Title: Cplx2 (Complexin-2), Mus musculus

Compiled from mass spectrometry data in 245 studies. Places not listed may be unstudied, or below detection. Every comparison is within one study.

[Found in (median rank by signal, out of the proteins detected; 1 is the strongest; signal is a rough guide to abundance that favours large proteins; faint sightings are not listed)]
somatosensory cortex; #5 of 250 (1 study)
hippocampal neurons; #82 of 8000 (1 study)
cultured hippocampal neurons; #170 of 4400 (1 study)
corpus callosum; #240 of 5100 (2 studies, 230 to 250)
frontal cortex; #230 of 4200 (3 studies, 160 to 520)
cerebellum; #220 of 3500 (12 studies, middle half 130 to 330)
cerebral cortex; #280 of 5000 (13 studies, middle half 160 to 470)
pancreatic beta cells; #210 of 2700 (2 studies, 160 to 250)
hippocampus; #270 of 4000 (46 studies, middle half 150 to 460)
Purkinje cells; #230 of 2600 (1 study)
motor cortex; #240 of 2100 (1 study)
pancreatic islets; #410 of 5500 (7 studies, 170 to 3700)
striatum; #380 of 4600 (10 studies, middle half 250 to 480)
hypothalamus; #400 of 5000 (8 studies, middle half 350 to 520)
ventral tegmental area; #340 of 3200 (1 study)
brain; #420 of 4400 (44 studies, middle half 260 to 940)
cortex; #320 of 2500 (5 studies, 190 to 1000)
thalamus; #500 of 5200 (2 studies, 340 to 660)
nucleus accumbens; #350 of 1700 (4 studies, 250 to 1500)
caudate putamen; #350 of 1500 (1 study)
brainstem; #680 of 5000 (2 studies, 450 to 920)
prefrontal cortex; #820 of 5600 (4 studies, 430 to 1400)
olfactory bulb; #670 of 3600 (3 studies, 200 to 1300)
hippocampal CA pyramidal cell layer; #690 of 3800 (1 study)
cortico-hippocampal neurons; #740 of 3800 (1 study)
neural progenitor cells; #980 of 6300 (1 study)
neural retina; #990 of 6200 (2 studies, 760 to 1200)
mixed forebrain culture; #750 of 3300 (1 study)
medial forebrain bundle; #500 of 1500 (1 study)
ventral mesencephalon; #530 of 1500 (1 study)
retina; #850 of 3800 (10 studies, middle half 460 to 1100)
bone marrow pro/pre-B cells; #960 of 4200 (1 study)
dentate gyrus granule cell layer; #940 of 3700 (1 study)
circle of Willis; #980 of 4000 (1 study)
pre-B cells; #920 of 3100 (1 study)
cortical neurons; #1200 of 5200 (8 studies, middle half 650 to 1500)
spinal cord; #1000 of 3300 (5 studies, 680 to 1300)
MIN6 cells; #1400 of 5600 (2 studies, 1300 to 1600)
forebrain; #1300 of 4700 (2 studies, 240 to 2400)
medial prefrontal cortex; #1000 of 2400 (1 study)
astrocytes; #1800 of 6800 (2 studies, 760 to 2800)
cortical neurons (Mus musculus with West Nile virus); #1500 of 4800 (1 study)
hippocampal graft (Homo sapiens with Mus musculus); #2100 of 7600 (1 study)
dorsal root ganglion; #2400 of 7900 (3 studies, 1900 to 2400)
glomerulus; #2400 of 6300 (1 study)
ovary; #2800 of 7900 (1 study)
dentate gyrus; #1900 of 3800 (2 studies, 1000 to 2800)
microglia; #2800 of 6500 (4 studies, 2400 to 4000)
embryonic cerebral cortex; #2700 of 6200 (2 studies, 1200 to 4300)
spleen; #3300 of 8600 (3 studies, 3200 to 4600)
Neuro-2a cells; #2200 of 3500 (1 study)
embryo head; #3300 of 7400 (1 study)
kidney tubules; #3100 of 6600 (1 study)
kidney; #3600 of 8100 (4 studies, 2400 to 4700)
skeletal muscle; #3500 of 7500 (2 studies, 2700 to 4400)
brain endothelial cells; #3200 of 6400 (2 studies, 2600 to 3900)
NIH-3T3 cells; #3400 of 6800 (1 study)
neural stem cells; #3300 of 6500 (2 studies, 2400 to 4200)
heart; #2900 of 4900 (2 studies, 2600 to 3200)
forebrain excitatory neurons; #2900 of 4700 (1 study)
podocytes; #3800 of 7400 (1 study)
pancreatic epithelial cells; #3200 of 5400 (1 study)
primary neurons; #3100 of 5000 (2 studies, 600 to 5700)
sciatic nerve; #3700 of 6800 (4 studies, 2600 to 5000)
spleen B cells; #3500 of 5300 (1 study)
pancreas; #4400 of 7900 (1 study)
kidney glomerulus; #4600 of 8800 (1 study)
forearm bone; #4100 of 6400 (1 study)
femur; #4200 of 6200 (1 study)
glomeruli; #5400 of 9700 (1 study)
embryonic fibroblasts; #5300 of 8800 (3 studies, 4200 to 5800)

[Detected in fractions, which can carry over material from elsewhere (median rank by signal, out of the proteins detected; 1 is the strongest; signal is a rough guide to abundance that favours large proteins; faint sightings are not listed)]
cortical neuron neurites, neurites; #120 of 4500 (1 study)
hippocampus, soluble fraction; #100 of 1500 (1 study)
cortical neuron soma, soma; #310 of 5800 (1 study)
hippocampus, synaptosomes; #320 of 3100 (5 studies, 140 to 680)
inferior colliculus, synaptosome-enriched P2 fraction; #390 of 4700 (1 study)
synaptosomes; #350 of 3000 (1 study)
cerebral cortex, synaptosomes; #610 of 8100 (1 study)
hippocampus, cytosol; #600 of 7800 (1 study)
brain, peptide fraction (molecular weight cut-off filtrate); #170 of 630 (1 study)
cerebral cortex, synaptoneurosomes; #530 of 5500 (2 studies, 460 to 600)
brain, synaptoneurosomes; #480 of 4300 (1 study)
cerebral cortex, cytosol; #690 of 8200 (1 study)
striatum, synaptosomes; #730 of 7800 (1 study)
brain, mitochondria; #430 of 2700 (2 studies, 420 to 440)
hippocampus, P2 membrane fraction; #540 of 2900 (1 study)
cerebellum, synaptic membranes; #610 of 3000 (1 study)
hippocampus, FACS-sorted mossy fiber synaptosomes; #610 of 2400 (1 study)
brain, synaptosomes; #540 of 1800 (1 study)
frontal cortex, synaptosomes; #720 of 3000 (1 study)
brain and spinal cord, myelin; #1000 of 4400 (1 study)
brain, extracellular vesicles; #830 of 2900 (2 studies, 560 to 1100)

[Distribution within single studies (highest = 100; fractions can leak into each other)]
cerebellum 100, telencephalon 75, liver 41, lung 36, down to spleen 26
microglia 100, cultured microglia 15
hippocampus 100, cerebral cortex 70, cerebellum 48
brain 100, kidney 15, liver 13
dorsal spinal cord 100, dorsal root ganglion 75, sciatic nerve 29
fractions of neural stem cells: whole 100, cytosol 59, nucleus 32

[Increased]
leukemia with heterozygous mutant IL7R vs control pro/pre-B cells — sorted CD45-intermediate B220-intermediate IgM-negative pro- and pre-B cell precursors from bone marrow of mice — 1.7-fold (n=3)
4 weeks vs 1 week of age — brain of C57BL/6J mice — 3.2-fold (n=9)
rd10 retinal degeneration vs wild type — retinas of young adult C57BL/6J mice raised in the dark until P28 then in cyclic light — 1.5-fold (n=6)

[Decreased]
insulin glargine vs vehicle, in Atm knockout — cerebellum of adult mice — 1.8-fold (n=3)
heterozygous Chchd10 mutant knock-in vs wild type — heart tissue of mice — 1.5-fold (n=4)
4 weeks vs 1 week of age — kidney of C57BL/6J mice — 2-fold (n=10)
Slc6a6 (TauT) knockout vs wild type — Lin-negative leukemia stem cells sorted from spleens of leukemic mice — 4.2-fold (n=5)
beta-cell Vps41 knockout vs floxed control — pancreatic islets of female mice — 1.7-fold (n=3)
Mfn2 knockout vs control, at 8 weeks — YFP-high sorted Purkinje neurons of mice — 1.7-fold (n=3)
Pkp2 conditional knockout vs control — right ventricle of mice — 1.4-fold (n=5)
R6/2 vs non-carrier, both with astrocyte-targeted ZFP — striatum of mice — 2-fold (n=3)

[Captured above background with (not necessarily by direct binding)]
astrocyte TurboID pull-down vs tdTomato control pull-down, both LPS-injected — streptavidin pull-downs of biotinylated proteins from cortex of adult mice with astrocyte-specific AAV expression — 3.6-fold (n=3)
TH-Cre;Rosa26-TurboID biotinylated-protein pull-down vs wild-type without TurboID — streptavidin pull-downs from brainstem of adult mice — 4.6-fold (n=3)
APEX2-CDK3 proximity labeling vs control AAV — biotin-phenol proximity-labeled streptavidin pull-downs from AAV-infected primary mouse cortical neurons — 4.3-fold (n=3)
Advillin-Cre TurboID vs Cre-negative control, both given biotin water — streptavidin pull-downs from L3-L5 dorsal root ganglia of adult mice fed biotin water — 11-fold (n=8)
anti-IgLON5 antibody-induced IgLON5 cluster proximity labeling vs control IgG labeling — primary hippocampal neurons from wild-type neonatal mice cultured to DIV12, biotinylated by antibody-guided proximity labeling — 2.4-fold (n=4)
anti-CAMKV IP vs no-antibody control — immunoprecipitates from mouse hippocampus — 2.6-fold (n=2)
APEX2 labeling vs APEX2-negative control — streptavidin pull-downs from medial forebrain bundle of adult mice with APEX2 expressed in dopaminergic neurons — 2.5-fold (n=4)
TMEM192-3xHA anti-HA LysoIP vs untagged background, cells without human APOE — anti-HA lysosome immunoprecipitates from mouse Neuro-2a neuroblastoma cells — 9.4-fold (n=3)
APEX2 labeling vs APEX2-negative control — streptavidin pull-downs from striatum of adult mice with APEX2 expressed in dopaminergic neurons — 15-fold (n=4)
Anxa1-Cre APEX2 pull-down vs Cre-negative control, Lrrk2 G2019S vehicle — streptavidin pull-downs of APEX2-biotinylated proteins from the striatum of adult mice with Anxa1-Cre-targeted dopamine axons — 10-fold (n=3)

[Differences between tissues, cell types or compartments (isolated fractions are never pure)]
brain capillary fraction vs whole brain lysate — Mus musculus — 10-fold lower (n=4)
isolated brain endothelial cells vs full brain tissue — Mus musculus — 57-fold lower (n=4)
cerebellum vs hippocampus, males — Mus musculus synaptic membranes — 1.7-fold higher (n=4)
hippocampus vs cerebral cortex — Mus musculus — 1.8-fold higher (n=16)
kidney vs brain — Mus musculus — 6.7-fold lower (n=2)
liver vs brain — Mus musculus — 8.1-fold lower (n=2)
nucleus vs whole cell input — mouse neural stem cells — 2.8-fold lower (n=4)
endocrine-progenitor-enriched (Ngn3-Venus positive) vs non-EP cells — FACS-sorted embryonic (E15.5) pancreatic epithelial cells of Ngn3-Venus fusion reporter mice — 7.8-fold higher (n=4)
telencephalon vs cerebellum — Mus musculus — 1.4-fold lower (n=4)